# PF3D7_1035400 Merozoite surface protein 3 in Plasmodium falciparum

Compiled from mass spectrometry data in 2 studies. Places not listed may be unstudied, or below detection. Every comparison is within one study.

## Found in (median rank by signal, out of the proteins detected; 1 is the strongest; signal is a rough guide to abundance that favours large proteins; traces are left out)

gametocytes | no. 2400 of 4300 (1 study)
asexual blood stage (Plasmodium falciparum with Homo sapiens) | no. 3900 of 5900 (1 study)

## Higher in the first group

DPL deletion vs wild type, day 9, in Plasmodium falciparum IGP2 gametocytes in cultured human red blood cells: 2.8× (n=4)